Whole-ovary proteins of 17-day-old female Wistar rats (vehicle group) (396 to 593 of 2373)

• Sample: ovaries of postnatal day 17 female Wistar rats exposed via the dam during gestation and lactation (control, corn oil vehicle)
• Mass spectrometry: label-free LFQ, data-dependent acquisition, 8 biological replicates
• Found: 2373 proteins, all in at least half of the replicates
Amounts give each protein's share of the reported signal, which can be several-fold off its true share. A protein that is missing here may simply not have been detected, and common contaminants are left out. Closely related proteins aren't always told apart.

| Rank | Symbol | Accession | Name | Amount (%) |
| --- | --- | --- | --- | --- |
| 396 | Mt-co2 | P00406 | Cytochrome c oxidase subunit 2 | 0.043 |
| 397 | H2az1 | P0C0S7 | Histone H2A.Z | 0.043 |
| 398 | Rps27a/Uba52/Ubb/… | P62982 | Ubiquitin-ribosomal protein eS31 fusion protein | 0.043 |
| 399 | Nipsnap1 | G3V728 | Nipsnap homolog 1 | 0.043 |
| 400 | Psme2 | Q63798 | Proteasome activator complex subunit 2 | 0.043 |
| 401 | Mapre1 | Q66HR2 | Microtubule-associated protein RP/EB family member 1 | 0.043 |
| 402 | Rpl23 | P62832 | Large ribosomal subunit protein uL14 | 0.043 |
| 403 | Blmh | P70645 | Bleomycin hydrolase | 0.043 |
| 404 | Eci1 | P23965 | Enoyl-CoA delta isomerase 1, mitochondrial | 0.042 |
| 405 | M0R4B8 | M0R4B8 | Pyruvate kinase | 0.042 |
| 406 | Prmt1 | Q63009 | Protein arginine N-methyltransferase 1 | 0.042 |
| 407 | Ube2l3 | B2RZA9 |  | 0.042 |
| 408 | Rps23 | P62268 | Small ribosomal subunit protein uS12 | 0.042 |
| 409 | Cycs | P62898 | Cytochrome c, somatic | 0.042 |
| 410 | Aldh6a1 | Q02253 | Methylmalonate-semialdehyde/malonate-semialdehyde dehydrogenase [acylating], mitochondrial | 0.042 |
| 411 | Flnb | D4A8D5 | Filamin B | 0.041 |
| 412 | Vps35 | G3V8A5 | Vacuolar protein sorting-associated protein 35 | 0.041 |
| 413 | Acat1 | P17764 | Acetyl-CoA acetyltransferase, mitochondrial | 0.041 |
| 414 | Eif4a3 | Q3B8Q2 | Eukaryotic initiation factor 4A-III | 0.041 |
| 415 | Arf1 | P84079 | ADP-ribosylation factor 1 | 0.041 |
| 416 | Sae1 | Q6AXQ0 | SUMO-activating enzyme subunit 1 | 0.041 |
| 417 | Tubb6 | Q4QQV0 |  | 0.04 |
| 418 | Zp3 | P97708 | Zona pellucida sperm-binding protein 3 | 0.04 |
| 419 | Fadd | Q8R2E7 | FAS-associated death domain protein | 0.04 |
| 420 | Sptbn1 | G3V6S0 | Spectrin beta chain | 0.04 |
| 421 | Vwa5a | Q75WE7 | von Willebrand factor A domain-containing protein 5A | 0.04 |
| 422 | Fgb | P14480 | Fibrinogen beta chain | 0.04 |
| 423 | Vdac3 | Q9R1Z0 | Non-selective voltage-gated ion channel VDAC3 | 0.04 |
| 424 | Rps18 | P62271 | Small ribosomal subunit protein uS13 | 0.04 |
| 425 | Nit2 | Q497B0 | Omega-amidase NIT2 | 0.04 |
| 426 | Por | P00388 | NADPH--cytochrome P450 reductase | 0.04 |
| 427 | Lmna | P48679 | Prelamin-A/C | 0.04 |
| 428 | Ptges3 | P83868 | Prostaglandin E synthase 3 | 0.04 |
| 429 | Dhx15 | D3ZD97 | RNA helicase | 0.04 |
| 430 | Rps6 | P62755 | Small ribosomal subunit protein eS6 | 0.04 |
| 431 | Rps19 | P17074 | Small ribosomal subunit protein eS19 | 0.04 |
| 432 | Eef1d | Q68FR9 | Elongation factor 1-delta | 0.04 |
| 433 | Acat2 | Q5XI22 | Acetyl-CoA acetyltransferase, cytosolic | 0.04 |
| 434 | Gls | P13264 | Glutaminase kidney isoform, mitochondrial | 0.04 |
| 435 | Rplp2 | P02401 | Large ribosomal subunit protein P2 | 0.04 |
| 436 | Pfkp | P47860 | ATP-dependent 6-phosphofructokinase, platelet type | 0.04 |
| 437 | Pcna | P04961 | Proliferating cell nuclear antigen | 0.04 |
| 438 | Cdc42 | Q8CFN2 | Cell division control protein 42 homolog | 0.039 |
| 439 | Acadm | P08503 | Medium-chain specific acyl-CoA dehydrogenase, mitochondrial | 0.039 |
| 440 | Psma4 | P21670 | Proteasome subunit alpha type-4 | 0.039 |
| 441 | Add1 | Q63028 | Alpha-adducin | 0.039 |
| 442 | Sf3a1 | D3ZQM0 | Splicing factor 3A subunit 1 | 0.039 |
| 443 | Epb41l2 | D3ZM69 | Erythrocyte membrane protein band 4.1-like 2 | 0.039 |
| 444 | Psma5 | P34064 | Proteasome subunit alpha type-5 | 0.039 |
| 445 | Rhoa | P61589 | Transforming protein RhoA | 0.039 |
| 446 | Mapk3 | P21708 | Mitogen-activated protein kinase 3 | 0.039 |
| 447 | Ap2a2 | P18484 | AP-2 complex subunit alpha-2 | 0.038 |
| 448 | Cat | P04762 | Catalase | 0.038 |
| 449 | Eif4g1 | D4AD15 | Eukaryotic translation initiation factor 4 gamma 1 | 0.038 |
| 450 | Fbn1 | G3V9M6 | Fibrillin-1 | 0.038 |
| 451 | G3bp1 | D3ZYS7 | Ras GTPase-activating protein-binding protein 1 | 0.038 |
| 452 | Galk1 | Q5RKH2 | Galactokinase | 0.038 |
| 453 | Mthfd1 | P27653 | C-1-tetrahydrofolate synthase, cytoplasmic | 0.038 |
| 454 | Rps11 | P62282 | Small ribosomal subunit protein uS17 | 0.037 |
| 455 | Decr1 | Q64591 | 2,4-dienoyl-CoA reductase [(3E)-enoyl-CoA-producing], mitochondrial | 0.037 |
| 456 | Rlc-a | P13832 | Myosin regulatory light chain RLC-A | 0.037 |
| 457 | Nap1l4 | Q5U2Z3 | Nucleosome assembly protein 1-like 4 | 0.037 |
| 458 | Ap2b1 | P62944 | AP-2 complex subunit beta | 0.037 |
| 459 | Rpl31 | P62902 | Large ribosomal subunit protein eL31 | 0.037 |
| 460 | Inha | P17490 | Inhibin alpha chain | 0.037 |
| 461 | Aifm1 | Q9JM53 | Apoptosis-inducing factor 1, mitochondrial | 0.037 |
| 462 | Myo1c | Q63355 | Unconventional myosin-Ic | 0.037 |
| 463 | Scarb1 | P97943 | Scavenger receptor class B member 1 | 0.036 |
| 464 | Serpinb6 | Q6P9U0 |  | 0.036 |
| 465 | Capzb | Q5XI32 | F-actin-capping protein subunit beta | 0.036 |
| 466 | Prkaca | P27791 | cAMP-dependent protein kinase catalytic subunit alpha | 0.036 |
| 467 | Psma6 | P60901 | Proteasome subunit alpha type-6 | 0.036 |
| 468 | Niban1 | Q9ESN0 | Protein Niban 1 | 0.036 |
| 469 | Slc25a11 | P97700 | Mitochondrial 2-oxoglutarate/malate carrier protein | 0.036 |
| 470 | Gstm7 | P08009 | Glutathione S-transferase Mu 7 | 0.036 |
| 471 | Des | P48675 | Desmin | 0.036 |
| 472 | Psma2 | P17220 | Proteasome subunit alpha type-2 | 0.036 |
| 473 | Psmb7 | Q9JHW0 | Proteasome subunit beta type-7 | 0.035 |
| 474 | Pfas | D4AB17 | Phosphoribosylformylglycinamidine synthase | 0.035 |
| 475 | Psmd13 | B0BN93 | 26S proteasome non-ATPase regulatory subunit 13 | 0.035 |
| 476 | Tgfbi | D4A8G5 | Transforming growth factor-beta-induced protein ig-h3 | 0.035 |
| 477 | Septin9 | Q9QZR6 | Septin-9 | 0.035 |
| 478 | Kars1 | Q5XIM7 | Lysine--tRNA ligase | 0.035 |
| 479 | Actl6a | Q4KM87 | Actin-like protein 6A | 0.035 |
| 480 | Mybbp1a | O35821 | Myb-binding protein 1A | 0.035 |
| 481 | Ctsb | P00787 | Cathepsin B | 0.034 |
| 482 | Iah1 | Q711G3 | Isoamyl acetate-hydrolyzing esterase 1 homolog | 0.034 |
| 483 | Hk1 | P05708 | Hexokinase-1 | 0.034 |
| 484 | Ddb1 | Q9ESW0 | DNA damage-binding protein 1 | 0.034 |
| 485 | Nnt | Q5BJZ3 | NAD(P) transhydrogenase, mitochondrial | 0.034 |
| 486 | Rpl38 | P63174 | Large ribosomal subunit protein eL38 | 0.034 |
| 487 | Fkbp3 | G3V6L9 | Peptidyl-prolyl cis-trans isomerase | 0.034 |
| 488 | Poglut3 | Q566E5 | Protein O-glucosyltransferase 3 | 0.034 |
| 489 | Ndufs1 | Q66HF1 | NADH-ubiquinone oxidoreductase 75 kDa subunit, mitochondrial | 0.033 |
| 490 | Pfn2 | Q9EPC6 | Profilin-2 | 0.033 |
| 491 | Rpl13 | P41123 | Large ribosomal subunit protein eL13 | 0.033 |
| 492 | Tubb2b | Q3KRE8 | Tubulin beta-2B chain | 0.033 |
| 493 | Apoa4 | P02651 | Apolipoprotein A-IV | 0.033 |
| 494 | Rpl8 | P62919 | Large ribosomal subunit protein uL2 | 0.033 |
| 495 | Acsf2 | Q499N5 | Medium-chain acyl-CoA ligase ACSF2, mitochondrial | 0.033 |
| 496 | Snu13 | P55770 | NHP2-like protein 1 | 0.033 |
| 497 | Psmd14 | Q4V8E2 |  | 0.033 |
| 498 | Rtcb | Q6AYT3 | RNA-splicing ligase RtcB homolog | 0.033 |
| 499 | Cox6b1 | D3ZD09 |  | 0.033 |
| 500 | Ndufa9 | Q5BK63 | NADH dehydrogenase [ubiquinone] 1 alpha subcomplex subunit 9, mitochondrial | 0.033 |
| 501 | Serpinc1 | Q5M7T5 | Antithrombin-III | 0.033 |
| 502 | Arpc4 | B2RZ72 |  | 0.033 |
| 503 | Dnpep | Q4V8H5 | Aspartyl aminopeptidase | 0.032 |
| 504 | Glo1 | Q6P7Q4 | Lactoylglutathione lyase | 0.032 |
| 505 | Txnl1 | Q920J4 | Thioredoxin-like protein 1 | 0.032 |
| 506 | Elp2 | Q496Z0 | Elongator complex protein 2 | 0.032 |
| 507 | Nid1 | F1LM84 | Nidogen 1 | 0.032 |
| 508 | Tufm | P85834 | Elongation factor Tu, mitochondrial | 0.032 |
| 509 | Postn | D3ZAF5 |  | 0.032 |
| 510 | Mcm7 | Q6AYN8 | DNA helicase | 0.032 |
| 511 | Nans | B1WC26 | N-acetylneuraminate-9-phosphate synthase | 0.032 |
| 512 | Sf3a3 | Q4KLI7 | Splicing factor 3a, subunit 3 | 0.032 |
| 513 | Sec13 | Q5XFW8 | Protein SEC13 homolog | 0.032 |
| 514 | Calu | G3V6S3 | Calumenin | 0.031 |
| 515 | Ndrg2 | Q8VBU2 | Protein NDRG2 | 0.031 |
| 516 | Nedd8 | Q71UE8 | Ubiquitin-like protein NEDD8 | 0.031 |
| 517 | Dnaja2 | O35824 | DnaJ homolog subfamily A member 2 | 0.031 |
| 518 | Gsto1 | Q9Z339 | Glutathione S-transferase omega-1 | 0.031 |
| 519 | Sparc | P16975 | SPARC | 0.031 |
| 520 | Col4a1 | F1MA59 | Collagen type IV alpha 1 chain | 0.031 |
| 521 | Naxe | B0BNM1 | NAD(P)H-hydrate epimerase | 0.031 |
| 522 | Erp29 | P52555 | Endoplasmic reticulum resident protein 29 | 0.031 |
| 523 | Psmc3 | Q63569 | 26S proteasome regulatory subunit 6A | 0.031 |
| 524 | Otub1 | B2RYG6 | Ubiquitin thioesterase OTUB1 | 0.031 |
| 525 | Ppp2r4 | B2RYQ2 | Serine/threonine-protein phosphatase 2A activator | 0.031 |
| 526 | Rpl22 | P47198 | Large ribosomal subunit protein eL22 | 0.031 |
| 527 | Ech1 | Q62651 | Delta(3,5)-Delta(2,4)-dienoyl-CoA isomerase, mitochondrial | 0.031 |
| 528 | H1-5 | D3ZBN0 | Histone H1.5 | 0.031 |
| 529 | A1m | Q63041 | Alpha-1-macroglobulin | 0.03 |
| 530 | Actr2 | Q5M7U6 | Actin-related protein 2 | 0.03 |
| 531 | Ywhah | P68511 | 14-3-3 protein eta | 0.03 |
| 532 | Copb2 | O35142 | Coatomer subunit beta' | 0.03 |
| 533 | Uba2 | F1LS72 | SUMO-activating enzyme subunit 2 | 0.03 |
| 534 | P11517 | P11517 | Hemoglobin subunit beta-2 | 0.03 |
| 535 | Zp1 | O54766 | Zona pellucida sperm-binding protein 1 | 0.03 |
| 536 | Flnc | D3ZHA0 | Filamin-C | 0.03 |
| 537 | Rbbp9 | O88350 | Serine hydrolase RBBP9 | 0.03 |
| 538 | Erp44 | Q5VLR5 |  | 0.03 |
| 539 | Arhgap1 | D4A6C5 | Rho GTPase activating protein 1 | 0.03 |
| 540 | Snrpd1 | B2RZB7 |  | 0.029 |
| 541 | Hspg2 | F1M566 |  | 0.029 |
| 542 | Dars1 | P15178 | Aspartate--tRNA ligase, cytoplasmic | 0.029 |
| 543 | Ddah2 | Q6MG60 | Putative hydrolase DDAH2 | 0.029 |
| 544 | Xpnpep1 | O54975 | Xaa-Pro aminopeptidase 1 | 0.029 |
| 545 | Bcat2 | O35854 | Branched-chain-amino-acid aminotransferase, mitochondrial | 0.029 |
| 546 | Hnrnpul1 | D4A962 | Heterogeneous nuclear ribonucleoprotein U-like 1 | 0.029 |
| 547 | Glrx3 | Q9JLZ1 | Glutaredoxin-3 | 0.029 |
| 548 | Rap1b | Q62636 | Ras-related protein Rap-1b | 0.029 |
| 549 | Fuca1 | P17164 | Tissue alpha-L-fucosidase | 0.029 |
| 550 | Mfap4 | G3V6A9 | Microfibril associated protein 4 | 0.029 |
| 551 | Fermt2 | Q5XI19 | Fermitin family homolog 2 (Drosophila) | 0.029 |
| 552 | Apoe | P02650 | Apolipoprotein E | 0.029 |
| 553 | Adk | Q64640 | Adenosine kinase | 0.029 |
| 554 | Eif2s3 | P81795 | Eukaryotic translation initiation factor 2 subunit 3, X-linked | 0.028 |
| 555 | Gars1 | Q5I0G4 | Glycine--tRNA ligase | 0.028 |
| 556 | Akr7a2 | Q8CG45 | Aflatoxin B1 aldehyde reductase member 2 | 0.028 |
| 557 | Ppid | Q6DGG0 | Peptidyl-prolyl cis-trans isomerase D | 0.028 |
| 558 | Tkfc | Q4KLZ6 | Triokinase/FMN cyclase | 0.028 |
| 559 | Fgg | P02680 | Fibrinogen gamma chain | 0.028 |
| 560 | Me2 | D3ZJH9 | Malic enzyme | 0.028 |
| 561 | Snrpd3 | M0R907 | Small nuclear ribonucleoprotein Sm D3 | 0.028 |
| 562 | Itih1 | B2RYM3 | Inter-alpha-trypsin inhibitor heavy chain H1 | 0.028 |
| 563 | Rcc2 | F1LVV4 | Protein RCC2 | 0.028 |
| 564 | Pfkl | P30835 | ATP-dependent 6-phosphofructokinase, liver type | 0.028 |
| 565 | Psmb5 | P28075 | Proteasome subunit beta type-5 | 0.027 |
| 566 | Eftud2 | F1LM66 | 116 kDa U5 small nuclear ribonucleoprotein component | 0.027 |
| 567 | Lypla1 | P70470 | Acyl-protein thioesterase 1 | 0.027 |
| 568 | Hp1bp3 | Q6P747 | Heterochromatin protein 1-binding protein 3 | 0.027 |
| 569 | Sf3b4 | Q6AYL5 | Splicing factor 3B subunit 4 | 0.027 |
| 570 | Sh3bgrl | B5DFD8 | SH3 domain-binding glutamic acid-rich-like protein | 0.027 |
| 571 | Snrpe | D3ZSP1 | Small nuclear ribonucleoprotein E | 0.027 |
| 572 | Crym | Q9QYU4 | Ketimine reductase mu-crystallin | 0.027 |
| 573 | Rpl23a | P62752 | Large ribosomal subunit protein uL23 | 0.027 |
| 574 | Eif3d | Q6AYK8 | Eukaryotic translation initiation factor 3 subunit D | 0.027 |
| 575 | Sf3b3 | E9PT66 | Splicing factor 3B subunit 3 | 0.027 |
| 576 | Shmt1 | Q6TXG7 | Serine hydroxymethyltransferase | 0.027 |
| 577 | Fkbp1a | Q62658 | Peptidyl-prolyl cis-trans isomerase FKBP1A | 0.027 |
| 578 | Serbp1 | Q6AXS5 | SERPINE1 mRNA-binding protein 1 | 0.027 |
| 579 | Ak2 | P29410 | Adenylate kinase 2, mitochondrial | 0.027 |
| 580 | Dazap1 | Q4KLZ3 | DAZ-associated protein 1 | 0.027 |
| 581 | Cotl1 | B0BNA5 | Coactosin-like protein | 0.027 |
| 582 | Shmt2 | Q5U3Z7 | Serine hydroxymethyltransferase | 0.027 |
| 583 | Plg | Q01177 | Plasminogen | 0.027 |
| 584 | Rpl18 | P12001 | Large ribosomal subunit protein eL18 | 0.027 |
| 585 | Gnb1 | P54311 | Guanine nucleotide-binding protein G(I)/G(S)/G(T) subunit beta-1 | 0.026 |
| 586 | Psmc5 | P62198 | 26S proteasome regulatory subunit 8 | 0.026 |
| 587 | Rpl14 | Q63507 | Large ribosomal subunit protein eL14 | 0.026 |
| 588 | Arpc1b | O88656 | Actin-related protein 2/3 complex subunit 1B | 0.026 |
| 589 | Ptgr2 | Q5BK81 | Prostaglandin reductase 2 | 0.026 |
| 590 | Mcm4 | G3V681 | DNA replication licensing factor MCM4 | 0.026 |
| 591 | Prep | O70196 | Prolyl endopeptidase | 0.026 |
| 592 | Vapa | Q9Z270 | Vesicle-associated membrane protein-associated protein A | 0.026 |
| 593 | Hnrnpll | D4A3E1 | Heterogeneous nuclear ribonucleoprotein L-like | 0.026 |